**HER1, HMG2-induced ER-remodeling protein 1, Saccharomyces cerevisiae**

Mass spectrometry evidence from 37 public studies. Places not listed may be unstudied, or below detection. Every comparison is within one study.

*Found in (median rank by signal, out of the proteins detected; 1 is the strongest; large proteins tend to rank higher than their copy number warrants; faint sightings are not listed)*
- cultured cells | rank 1800 of 3800 (28 studies, middle half 1200 to 2300)

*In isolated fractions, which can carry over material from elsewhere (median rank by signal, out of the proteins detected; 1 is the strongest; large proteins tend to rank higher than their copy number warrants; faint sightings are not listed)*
- cultured cells, crude membranes | rank 910 of 3500 (1 study)

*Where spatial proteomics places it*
- cytosol | yeast cells

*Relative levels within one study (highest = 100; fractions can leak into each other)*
- fractions of cultured cells: crude membranes 100, ER membranes, Rtn1 immunoisolation 56, whole 55, carbonate-washed membranes 54
- fractions of cultured cells: 30 kDa filter retentate 100, 50 kDa filter retentate 69, 100 kDa filter retentate 46

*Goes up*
- tunicamycin (4 h) vs untreated [wild-type Saccharomyces cerevisiae cells grown in SCD medium]: 4.6-fold (n=4)
- rpn4 deletion vs wild type, both untreated [wild-type Saccharomyces cerevisiae cells grown in SCD medium]: 1.9-fold (n=4)
- tunicamycin (4 h) vs untreated, in rpn4 deletion cells [wild-type Saccharomyces cerevisiae cells grown in SCD medium]: 2-fold (n=4)
- 8 mM DTT (2 h) vs untreated [whole-cell homogenate of Saccharomyces cerevisiae (strain SSY122) cells grown in SCD medium]: quantified only in DTT (n=3)
- 2 ug/ml tunicamycin (3 h) vs untreated [whole-cell homogenate of Saccharomyces cerevisiae (strain SSY122) cells grown in SCD medium]: quantified only in tunicamycin (n=3)
- ethanol vs glucose as carbon source, wild type [Saccharomyces cerevisiae cells]: 1.9-fold (n=4)

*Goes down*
- 2 h recovery vs YPE growth, wild type [Saccharomyces cerevisiae cells]: 1.8-fold (n=3)
- rrp6 deletion vs wild type, both naive [Saccharomyces cerevisiae BY4741 rrp6 deletion cells vs Saccharomyces cerevisiae BY4741 wild-type cells]: 2.7-fold (n=4)

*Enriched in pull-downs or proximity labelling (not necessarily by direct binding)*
- HA-PUB1 WT pull-down vs background control pull-down [anti-HA pull-downs from Saccharomyces cerevisiae cell lysates]: 3.2-fold (n=5)
- UV-crosslinked photoreactive cholesterol pull-down vs non-crosslinked control [cytosol fraction of Saccharomyces cerevisiae enriched for sterol-binding proteins, captured with photoreactive clickable cholesterol]: 4.8-fold (n=4)
- Prp43-TAP pull-down vs untagged control pull-down [TAP pull-downs from Saccharomyces cerevisiae BY4741 cells grown in YPD]: 4.2-fold (n=4)

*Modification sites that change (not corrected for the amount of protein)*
- S1082 phosphorylation (Q12276): nitrogen starvation vs exponential growth, wild type [Saccharomyces cerevisiae wild-type cells grown in synthetic dextrose complete medium]: 4.2-fold lower (n=6)
- S1085 phosphorylation (Q12276): nitrogen starvation vs exponential growth, wild type [Saccharomyces cerevisiae wild-type cells grown in synthetic dextrose complete medium]: 3.5-fold lower (n=6)
- S1126 phosphorylation (Q12276): nitrogen starvation vs exponential growth, wild type [Saccharomyces cerevisiae wild-type cells grown in synthetic dextrose complete medium]: 1.6-fold lower (n=6)
- S120 phosphorylation (Q12276): nitrogen starvation vs exponential growth, wild type [Saccharomyces cerevisiae wild-type cells grown in synthetic dextrose complete medium]: 2.5-fold lower (n=6)
- S1200 phosphorylation (Q12276): rapamycin for 1 h vs untreated, in npr1 deletion cells [Saccharomyces cerevisiae cells grown in synthetic dextrose complete medium]: 1.7-fold higher (n=3)
- S1200 phosphorylation (Q12276): nitrogen starvation vs exponential growth, wild type [Saccharomyces cerevisiae wild-type cells grown in synthetic dextrose complete medium]: 1.8-fold higher (n=6)
- S1202 phosphorylation (Q12276): rim15 deletion vs wild type, both treated with rapamycin for 1 h [Saccharomyces cerevisiae cells grown in synthetic dextrose complete medium]: 1.9-fold higher (n=3)
- S1204 phosphorylation (Q12276): nitrogen starvation vs exponential growth, wild type [Saccharomyces cerevisiae wild-type cells grown in synthetic dextrose complete medium]: 1.6-fold higher (n=6)
- S155 phosphorylation (Q12276): nitrogen starvation vs exponential growth, wild type [Saccharomyces cerevisiae wild-type cells grown in synthetic dextrose complete medium]: 3.9-fold lower (n=6)
- S211 phosphorylation (Q12276): nitrogen starvation vs exponential growth, wild type [Saccharomyces cerevisiae wild-type cells grown in synthetic dextrose complete medium]: 1.6-fold lower (n=6)
- S277 phosphorylation (Q12276): rim15 deletion vs wild type, both treated with rapamycin for 1 h [Saccharomyces cerevisiae cells grown in synthetic dextrose complete medium]: 2.3-fold higher (n=3)
- S277 phosphorylation (Q12276): rapamycin for 1 h vs untreated, in npr1 deletion cells [Saccharomyces cerevisiae cells grown in synthetic dextrose complete medium]: 1.8-fold higher (n=3)
- S277 phosphorylation (Q12276): 8 days of starvation vs exponential growth, both untreated [Saccharomyces cerevisiae cells grown in SD medium]: 2.8-fold higher (n=3)
- S280 phosphorylation (Q12276): 8 days of starvation vs exponential growth, both untreated [Saccharomyces cerevisiae cells grown in SD medium]: 2.8-fold higher (n=3)
- T1130 phosphorylation (Q12276): rapamycin for 1 h vs untreated, in npr1 deletion cells [Saccharomyces cerevisiae cells grown in synthetic dextrose complete medium]: 3.5-fold higher (n=3)
- T1130 phosphorylation (Q12276): nitrogen starvation vs exponential growth, wild type [Saccharomyces cerevisiae wild-type cells grown in synthetic dextrose complete medium]: 2.1-fold higher (n=6)
- T128 phosphorylation (Q12276): rapamycin for 1 h vs untreated, in npr1 deletion cells [Saccharomyces cerevisiae cells grown in synthetic dextrose complete medium]: 1.6-fold higher (n=3)
- T128 phosphorylation (Q12276): nocodazole mitotic arrest (90 min) vs early S-phase (30 min) after release from G1 [W303 Saccharomyces cerevisiae cells synchronized in G1 with alpha factor and released]: 1.3-fold higher (n=3)
- T208 phosphorylation (Q12276): rapamycin for 1 h vs untreated, in npr1 deletion cells [Saccharomyces cerevisiae cells grown in synthetic dextrose complete medium]: 2.6-fold higher (n=3)
- T208 phosphorylation (Q12276): nitrogen starvation vs exponential growth, wild type [Saccharomyces cerevisiae wild-type cells grown in synthetic dextrose complete medium]: 2-fold lower (n=6)
- T215 phosphorylation (Q12276): rapamycin for 1 h vs untreated, in npr1 deletion cells [Saccharomyces cerevisiae cells grown in synthetic dextrose complete medium]: 2-fold higher (n=3)
- T215 phosphorylation (Q12276): nocodazole mitotic arrest (90 min) vs early S-phase (30 min) after release from G1 [W303 Saccharomyces cerevisiae cells synchronized in G1 with alpha factor and released]: 3.4-fold higher (n=3)
- T219 phosphorylation (Q12276): heat shock vs exponential growth, both untreated [Saccharomyces cerevisiae cells grown in SD medium]: 2.7-fold higher (n=3)
- T219 phosphorylation (Q12276): nitrogen starvation vs exponential growth, wild type [Saccharomyces cerevisiae wild-type cells grown in synthetic dextrose complete medium]: 3.6-fold lower (n=6)